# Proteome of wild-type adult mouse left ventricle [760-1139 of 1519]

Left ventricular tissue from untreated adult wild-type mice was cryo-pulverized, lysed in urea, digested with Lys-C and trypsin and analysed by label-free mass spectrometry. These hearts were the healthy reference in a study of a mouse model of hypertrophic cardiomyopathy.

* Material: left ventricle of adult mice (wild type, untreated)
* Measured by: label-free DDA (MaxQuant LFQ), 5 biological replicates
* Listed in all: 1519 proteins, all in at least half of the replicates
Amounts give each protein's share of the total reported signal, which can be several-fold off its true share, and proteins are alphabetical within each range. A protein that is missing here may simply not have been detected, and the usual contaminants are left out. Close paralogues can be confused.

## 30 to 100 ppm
* Abhd11
* Aco1
* Acp6
* Aldh1b1
* Anxa11
* Anxa3
* Anxa7
* Atic
* Ccdc90b
* Cdc42
* Cluh
* Coq7
* Cox20
* Ddx39b/Ddx39a
* Dync1li1
* Dynll2
* Echdc2
* Endog
* Epb41
* Fundc2
* Fxn
* Gpx4
* Grn
* Gsr
* Gys1
* Hnrnpa1
* Hnrnpd
* Ighm
* Itpa
* L2hgdh
* Lama5
* Lta4h
* Mapre2
* Marcks
* Mdp1
* Mtres1
* Naxd
* Otub1
* Oxnad1
* Paics
* Pcbp2
* Pdia6
* Pgp
* Prxl2b
* Psma1
* Psmb1
* Psmc1
* Psmc5
* Psmc6
* Psmd1
* Psmd13
* Ptges3
* Ptgr3
* Ptpn11
* Rab14
* Rab2a
* Rmdn1
* Rpl10a
* Rpl22
* Rpl7
* Rpn1
* Rps15a
* Rps25
* Rps6
* Rps9
* Sar1b
* Sdhd
* Septin7
* Sgcg
* Taco1
* Tardbp
* Tfrc
* Timm50
* Tjp1
* Tpm4
* Tuba8

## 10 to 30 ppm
* Abcb10
* Abcb7
* Acp1
* Acsf3
* Actr1b
* Actr2
* Afg1l
* Agk
* Ahsa1
* Akr1a1
* Anxa1
* Anxa4
* Ap2a2
* Ap2b1
* Apeh
* Apip
* Apoe
* Arcn1
* Arl8b
* Armc1
* Arpc1a
* Arpc2
* Arpc3
* Arpc4
* As3mt
* Asph
* Bag2
* Bcap31
* Blvra
* Bola1
* Bola3
* Bpgm
* Btf3
* Btf3l4
* Cacna2d1
* Cand1
* Capns1
* Cast
* Cav2
* Cbr4
* Cd81
* Cdc37
* Cfd
* Cfh
* Chchd4
* Chchd6
* Ciapin1
* Clasp1
* Clic1
* Clpp
* Cmpk1
* Cndp2
* Cnn3
* Coa3
* Coa7
* Col1a2
* Cops4
* Coro6
* Cox6a1
* Cox8b
* Csrp1
* Csrp2
* Ctbp1
* Cyb5b
* Cyb5r1
* Dars1
* Dcps
* Dctn1
* Ddx5
* Dhodh
* Dhrs11
* Dhrs7
* Dnaja3
* Dnaja4
* Dnajc11
* Dpep1
* Dpt
* Dpysl3
* Dusp3
* Dync1i2
* Echdc3
* Eea1
* Eif1/Eif1b
* Eif2s1
* Eif2s3x/Eif2s3y
* Eif3b
* Eif3i
* Eif3j2/Eif3j1
* Eif4g1
* Eif4h
* Eloc
* Eml1
* Eml2
* Ezr
* F2
* Fam136a
* Farsb
* Fblim1
* Fdx1
* Fgf1
* Flnb
* Flot2
* Fus
* Gars1
* Ghitm
* Gimap4
* Gk
* Glg1
* Glrx
* Glrx5
* Gnas
* Gnb1
* Gpc1
* Gpx1
* Grb2
* Gstm5
* Hagh
* Hccs
* Hdgf
* Hdhd2
* Hdlbp
* Hnrnpa0
* Hnrnpab
* Hnrnpc
* Hnrnpf
* Hnrnph1
* Hnrnpul2
* Hrg
* Hspa4l
* Hspb2
* Htra2
* Iba57
* Ighg2a/Ighg
* Impa1
* Isca2
* Iscu
* Isoc1
* Isoc2a
* Itih1
* Itih2
* Itih4
* Kars1
* Ktn1
* Kyat1
* Kyat3
* Lamp1
* Lclat1
* Limch1
* Lims1
* Lmnb2
* Macroh2a1
* Map3k20
* Mapt
* Matr3
* Mcee
* Mcur1
* Metap2
* Mfn1
* Mmaa
* Mri1
* Msi2
* Msrb3
* mt-Nd2
* Mtap
* Mthfd1
* Mypn
* Nap1l1
* Ncam1
* Ndufaf3
* Nedd4
* Nfu1
* Nme1
* Nol3
* Npm1
* Nqo2
* Nudc
* Nudt2
* Ogn
* Osbp
* Oxsm
* Oxsr1
* Pa2g4
* Pabpc1
* Pakap
* Palmd
* Pam16
* Parvb
* Pcbd2
* Pdcd5
* Pdk1
* Pdlim3
* Pdpr
* Pfkl
* Pfkp
* Pgd
* Picalm
* Plaa
* Pmpcb
* Pnpt1
* Popdc1
* Ppib
* Ppp1ca
* Ppp1r3a
* Ppp1r7
* Ppp2r2a
* Ppp2r5a
* Prelp
* Prep
* Prps1
* Psma2
* Psma3
* Psmb2
* Psmb7
* Psmd12
* Psmd14
* Psmd4
* Psmd6
* Pura
* Q8VE95 UPF0598 protein C8orf82 homolog
* Qars1
* Rab18
* Rab1a
* Rad23b
* Rala
* Rars1
* Rbmxl1/Rbmx
* Rpl10/Rpl10l
* Rpl11
* Rpl15
* Rpl17
* Rpl18
* Rpl21
* Rpl23
* Rpl27a
* Rpl30
* Rpl32
* Rpl36
* Rpl6
* Rpl8
* Rpn2
* Rps10
* Rps11
* Rps13
* Rps16
* Rps17
* Rps21
* Rps27
* Rps5
* Rrbp1
* Rtn3
* Rtn4
* S100a13
* Sar1a
* Scrn3
* Septin11
* Septin2
* Serhl
* Serpinf2
* Set
* Shmt2
* Skp1
* Slc25a42
* Slc27a1
* Snta1
* Sord
* Spg7
* Spryd4
* Spta1
* Sri
* Ssbp1
* Stom
* Strap
* Suox
* Syncrip
* Synpo
* Sypl1
* Tinagl1
* Tmed10
* Tmem126a
* Tmem143
* Tmpo
* Tns2
* Tom1
* Tomm70
* Tpd52l2
* Tpp1
* Trim54
* Tubb2b
* Twf2
* Txnrd1
* Ube2m
* Ubxn1
* Uchl1
* Uso1
* Usp14
* Vamp3
* Vps26a
* Vps29
* Vtn
* Vwa5a
* Xdh
* Ybx3
* Ywhaq
* Zyx